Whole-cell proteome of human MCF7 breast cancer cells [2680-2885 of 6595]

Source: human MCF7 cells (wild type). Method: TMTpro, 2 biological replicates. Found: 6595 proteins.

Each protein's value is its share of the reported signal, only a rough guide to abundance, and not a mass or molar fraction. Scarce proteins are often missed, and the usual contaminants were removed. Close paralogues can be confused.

symbol	accession	description	share (ppm)
MFSD10	Q14728	Major facilitator superfamily domain-containing protein 10	91
ARF4	P18085	ADP-ribosylation factor 4	91
AKAP8	O43823	A-kinase anchor protein 8	91
HELLS	Q9NRZ9	Lymphoid-specific helicase	91
COPS8	Q99627	COP9 signalosome complex subunit 8	91
UBL7	Q96S82	Ubiquitin-like protein 7	91
GBP2	P32456	Guanylate-binding protein 2	91
MRPL50	Q8N5N7	Large ribosomal subunit protein mL50	91
PFDN4	Q9NQP4	Prefoldin subunit 4	91
HSDL1	Q3SXM5	Inactive hydroxysteroid dehydrogenase-like protein 1	91
RHOB	P62745	Rho-related GTP-binding protein RhoB	91
GTF2B	Q00403	Transcription initiation factor IIB	91
TFAM	Q00059	Transcription factor A, mitochondrial	91
KIF22	Q14807	Kinesin-like protein KIF22	91
BROX	Q5VW32	BRO1 domain-containing protein BROX	91
TIMM8B	Q9Y5J9	Mitochondrial import inner membrane translocase subunit Tim8 B	91
TBCC	Q15814	Tubulin-specific chaperone C	91
WIPI2	Q9Y4P8	WD repeat domain phosphoinositide-interacting protein 2	91
ST14	Q9Y5Y6	Suppressor of tumorigenicity 14 protein	91
QRICH1	Q2TAL8	Transcriptional regulator QRICH1	91
CHID1	Q9BWS9	Chitinase domain-containing protein 1	90
PFN2	P35080	Profilin-2	90
PLOD3	O60568	Multifunctional procollagen lysine hydroxylase and glycosyltransferase LH3	90
SYT1	P21579	Synaptotagmin-1	90
DDHD1	Q8NEL9	Phospholipase DDHD1	90
MRRF	Q96E11	Ribosome-recycling factor, mitochondrial	90
CHAF1A	Q13111	Chromatin assembly factor 1 subunit A	90
QTRT1	Q9BXR0	Queuine tRNA-ribosyltransferase catalytic subunit 1	90
ZNF622	Q969S3	Cytoplasmic 60S subunit biogenesis factor ZNF622	90
PACSIN3	Q9UKS6	Protein kinase C and casein kinase substrate in neurons protein 3	90
ARMC10	Q8N2F6	Armadillo repeat-containing protein 10	90
ALDH1B1	P30837	Aldehyde dehydrogenase X, mitochondrial	90
UBE3A	Q05086	Ubiquitin-protein ligase E3A	90
ARHGEF2	Q92974	Rho guanine nucleotide exchange factor 2	90
RNASET2	O00584	Ribonuclease T2	90
VPS25	Q9BRG1	Vacuolar protein-sorting-associated protein 25	90
XRCC1	P18887	DNA repair protein XRCC1	90
MCAT	Q8IVS2	Malonyl-CoA-acyl carrier protein transacylase, mitochondrial	90
KIF20A	O95235	Kinesin-like protein KIF20A	90
SF3B5	Q9BWJ5	Splicing factor 3B subunit 5	90
ANAPC2	Q9UJX6	Anaphase-promoting complex subunit 2	90
MRPS25	P82663	Small ribosomal subunit protein mS25	90
ACAP2	Q15057	Arf-GAP with coiled-coil, ANK repeat and PH domain-containing protein 2	90
RIMOC1	A6NDU8	RAB7A-interacting MON1-CCZ1 complex subunit 1	90
XPNPEP3	Q9NQH7	Xaa-Pro aminopeptidase 3	90
FDPS	P14324	Farnesyl pyrophosphate synthase	90
ACSF3	Q4G176	Malonate--CoA ligase ACSF3, mitochondrial	90
SLC25A21	Q9BQT8	Mitochondrial 2-oxodicarboxylate carrier	90
NSA2	O95478	Ribosome biogenesis protein NSA2 homolog	89
UNG	P13051	Uracil-DNA glycosylase	89
NUDT9	Q9BW91	ADP-ribose pyrophosphatase, mitochondrial	89
TRA2A	Q13595	Transformer-2 protein homolog alpha	89
ERP44	Q9BS26	Endoplasmic reticulum resident protein 44	89
ICA1	Q05084	Islet cell autoantigen 1	89
VMA22	Q96NT0	Vacuolar ATPase assembly protein VMA22	89
NIF3L1	Q9GZT8	NIF3-like protein 1	89
APOOL	Q6UXV4	MICOS complex subunit MIC27	89
IRF2BPL	Q9H1B7	Probable E3 ubiquitin-protein ligase IRF2BPL	89
MTPN	P58546	Myotrophin	89
INTS4	Q96HW7	Integrator complex subunit 4	89
GSTM4	Q03013	Glutathione S-transferase Mu 4	89
MRPS6	P82932	Small ribosomal subunit protein bS6m	89
NUDT16L1	Q9BRJ7	Tudor-interacting repair regulator protein	89
SCFD2	Q8WU76	Sec1 family domain-containing protein 2	89
PPP2CA	P67775	Serine/threonine-protein phosphatase 2A catalytic subunit alpha isoform	89
LMAN1	P49257	Protein ERGIC-53	89
IRAK1	P51617	Interleukin-1 receptor-associated kinase 1	89
SRGAP2	O75044	SLIT-ROBO Rho GTPase-activating protein 2	88
TMEM165	Q9HC07	Putative divalent cation/proton antiporter TMEM165	88
ASF1A	Q9Y294	Histone chaperone ASF1A	88
MRPL20	Q9BYC9	Large ribosomal subunit protein bL20m	88
RPP38	P78345	Ribonuclease P protein subunit p38	88
HDGFL2	Q7Z4V5	Hepatoma-derived growth factor-related protein 2	88
RALGAPA1	Q6GYQ0	Ral GTPase-activating protein subunit alpha-1	88
KALRN	O60229	Kalirin	88
CTBP1	Q13363	C-terminal-binding protein 1	88
AVL9	Q8NBF6	Late secretory pathway protein AVL9 homolog	88
ANAPC7	Q9UJX3	Anaphase-promoting complex subunit 7	88
SPEN	Q96T58	Msx2-interacting protein	88
VPS36	Q86VN1	Vacuolar protein-sorting-associated protein 36	88
MRPS30	Q9NP92	Large ribosomal subunit protein mL65	88
RPE	Q96AT9	Ribulose-phosphate 3-epimerase	88
LIPA	P38571	Lysosomal acid lipase/cholesteryl ester hydrolase	88
TYMS	P04818	Thymidylate synthase	88
SOD1	P00441	Superoxide dismutase [Cu-Zn]	88
SSH3	Q8TE77	Protein phosphatase Slingshot homolog 3	88
CTSB	P07858	Cathepsin B	88
PREX1	Q8TCU6	Phosphatidylinositol 3,4,5-trisphosphate-dependent Rac exchanger 1 protein	88
CHD6	Q8TD26	Chromodomain-helicase-DNA-binding protein 6	87
COMMD10	Q9Y6G5	COMM domain-containing protein 10	87
PLCB1	Q9NQ66	1-phosphatidylinositol 4,5-bisphosphate phosphodiesterase beta-1	87
RELCH	Q9P260	RAB11-binding protein RELCH	87
NSUN4	Q96CB9	5-cytosine rRNA methyltransferase NSUN4	87
CDYL	Q9Y232	Chromodomain Y-like protein	87
ACOX1	Q15067	Peroxisomal acyl-coenzyme A oxidase 1	87
TSPAN15	O95858	Tetraspanin-15	87
DAGLB	Q8NCG7	Diacylglycerol lipase-beta	87
CSTF2	P33240	Cleavage stimulation factor subunit 2	87
DBT	P11182	Lipoamide acyltransferase component of branched-chain alpha-keto acid dehydrogenase complex, mitochondrial	87
SMG5	Q9UPR3	Nonsense-mediated mRNA decay factor SMG5	87
RAB39B	Q96DA2	Ras-related protein Rab-39B	87
TPM3	P06753	Tropomyosin alpha-3 chain	87
PRIM2	P49643	DNA primase large subunit	87
PATJ	Q8NI35	InaD-like protein	87
NAXE	Q8NCW5	NAD(P)H-hydrate epimerase	87
NECAP1	Q8NC96	Adaptin ear-binding coat-associated protein 1	87
EXOSC9	Q06265	Exosome complex component RRP45	87
CASP8	Q14790	Caspase-8	87
SGTA	O43765	Small glutamine-rich tetratricopeptide repeat-containing protein alpha	87
INCENP	Q9NQS7	Inner centromere protein	87
RAB6A	P20340	Ras-related protein Rab-6A	87
FTH1	P02794	Ferritin heavy chain	87
COMMD4	Q9H0A8	COMM domain-containing protein 4	86
SRSF6	Q13247	Serine/arginine-rich splicing factor 6	86
AFG2A	Q8NB90	ATPase family gene 2 protein homolog A	86
POLR1G	O15446	DNA-directed RNA polymerase I subunit RPA34	86
EXOSC8	Q96B26	Exosome complex component RRP43	86
MTX1	Q13505	Metaxin-1	86
GPATCH4	Q5T3I0	G patch domain-containing protein 4	86
DGUOK	Q16854	Deoxyguanosine kinase, mitochondrial	86
BUB1B	O60566	Mitotic checkpoint serine/threonine-protein kinase BUB1 beta	86
GATB	O75879	Glutamyl-tRNA(Gln) amidotransferase subunit B, mitochondrial	86
MRPL21	Q7Z2W9	Large ribosomal subunit protein bL21m	86
GATAD2B	Q8WXI9	Transcriptional repressor p66-beta	86
PSMF1	Q92530	Proteasome inhibitor PI31 subunit	86
TRIM37	O94972	E3 ubiquitin-protein ligase TRIM37	86
DECR2	Q9NUI1	Peroxisomal 2,4-dienoyl-CoA reductase [(3E)-enoyl-CoA-producing]	86
DLGAP4	Q9Y2H0	Disks large-associated protein 4	86
MYDGF	Q969H8	Myeloid-derived growth factor	86
HDHD5	Q9BXW7	Haloacid dehalogenase-like hydrolase domain-containing 5	86
ASAH1	Q13510	Acid ceramidase	86
SACS	Q9NZJ4	Sacsin	86
WDR7	Q9Y4E6	WD repeat-containing protein 7	86
ANKMY2	Q8IV38	Ankyrin repeat and MYND domain-containing protein 2	86
PPP4R1	Q8TF05	Serine/threonine-protein phosphatase 4 regulatory subunit 1	86
ACSF2	Q96CM8	Medium-chain acyl-CoA ligase ACSF2, mitochondrial	86
TRMT6	Q9UJA5	tRNA (adenine(58)-N(1))-methyltransferase non-catalytic subunit TRM6	86
EIF2B4	Q9UI10	Translation initiation factor eIF2B subunit delta	86
PEX5	P50542	Peroxisomal targeting signal 1 receptor	85
PSMG1	O95456	Proteasome assembly chaperone 1	85
ATL2	Q8NHH9	Atlastin-2	85
PHF6	Q8IWS0	PHD finger protein 6	85
SDCBP	O00560	Syntenin-1	85
CLPTM1L	Q96KA5	Lipid scramblase CLPTM1L	85
TMLHE	Q9NVH6	Trimethyllysine dioxygenase, mitochondrial	85
PMS2	P54278	Mismatch repair endonuclease PMS2	85
GGA1	Q9UJY5	ADP-ribosylation factor-binding protein GGA1	85
MICU1	Q9BPX6	Calcium uptake protein 1, mitochondrial	85
TMBIM6	P55061	Bax inhibitor 1	85
CHD3	Q12873	Chromodomain-helicase-DNA-binding protein 3	85
SFSWAP	Q12872	Splicing factor, suppressor of white-apricot homolog	85
STIM1	Q13586	Stromal interaction molecule 1	85
PI4K2A	Q9BTU6	Phosphatidylinositol 4-kinase type 2-alpha	85
PRCP	P42785	Lysosomal Pro-X carboxypeptidase	85
ASPSCR1	Q9BZE9	Tether containing UBX domain for GLUT4	85
EIF2AK4	Q9P2K8	eIF-2-alpha kinase GCN2	85
FAM234A	Q9H0X4	Protein FAM234A	85
BLTP2	Q14667	Bridge-like lipid transfer protein family member 2	85
PALS2	Q9NZW5	Protein PALS2	85
SPATS2	Q86XZ4	Spermatogenesis-associated serine-rich protein 2	85
MRPL4	Q9BYD3	Large ribosomal subunit protein uL4m	85
SMN1	Q16637	Survival motor neuron protein	85
CDK11B	P21127	Cyclin-dependent kinase 11B	84
TBP	P20226	TATA-box-binding protein	84
RBM19	Q9Y4C8	Probable RNA-binding protein 19	84
GHITM	Q9H3K2	Growth hormone-inducible transmembrane protein	84
INTS7	Q9NVH2	Integrator complex subunit 7	84
GCA	P28676	Grancalcin	84
RNF113A	O15541	E3 ubiquitin-protein ligase RNF113A	84
NUP58	Q9BVL2	Nucleoporin p58/p45	84
PHKB	Q93100	Phosphorylase b kinase regulatory subunit beta	84
HERC2	O95714	E3 ubiquitin-protein ligase HERC2	84
RRP1	P56182	Ribosomal RNA processing protein 1 homolog A	84
PEX14	O75381	Peroxisomal membrane protein PEX14	84
TBC1D9B	Q66K14	TBC1 domain family member 9B	84
MCU	Q8NE86	Calcium uniporter protein, mitochondrial	84
PDXK	O00764	Pyridoxal kinase	84
MRPL22	Q9NWU5	Large ribosomal subunit protein uL22m	84
TBC1D24	Q9ULP9	TBC1 domain family member 24	84
SGPL1	O95470	Sphingosine-1-phosphate lyase 1	84
INTS2	Q9H0H0	Integrator complex subunit 2	84
AKT2	P31751	RAC-beta serine/threonine-protein kinase	84
DAZAP1	Q96EP5	DAZ-associated protein 1	84
CRYZL1	O95825	Quinone oxidoreductase-like protein 1	84
MED16	Q9Y2X0	Mediator of RNA polymerase II transcription subunit 16	83
AARS2	Q5JTZ9	Alanine--tRNA ligase, mitochondrial	83
ATP9A	O75110	Probable phospholipid-transporting ATPase IIA	83
NUTF2	P61970	Nuclear transport factor 2	83
NUBP1	P53384	Cytosolic Fe-S cluster assembly factor NUBP1	83
CDKN2AIP	Q9NXV6	CDKN2A-interacting protein	83
BICD1	Q96G01	Protein bicaudal D homolog 1	83
NHERF2	Q15599	Na(+)/H(+) exchange regulatory cofactor NHE-RF2	83
PLD3	Q8IV08	5'-3' exonuclease PLD3	83
SPC25	Q9HBM1	Kinetochore protein Spc25	83
UBE2D2	P62837	Ubiquitin-conjugating enzyme E2 D2	83
RRAS2	P62070	Ras-related protein R-Ras2	83
URB2	Q14146	Unhealthy ribosome biogenesis protein 2 homolog	83
ATP6V0A2	Q9Y487	V-type proton ATPase 116 kDa subunit a 2	83
TOM1L1	O75674	TOM1-like protein 1	83
RWDD1	Q9H446	RWD domain-containing protein 1	83
NCAPD3	P42695	Condensin-2 complex subunit D3	83
LDLRAP1	Q5SW96	Low density lipoprotein receptor adapter protein 1	83
TRIM32	Q13049	E3 ubiquitin-protein ligase TRIM32	83
GTF3C2	Q8WUA4	General transcription factor 3C polypeptide 2	83
NCKIPSD	Q9NZQ3	NCK-interacting protein with SH3 domain	83
TMX1	Q9H3N1	Thioredoxin-related transmembrane protein 1	83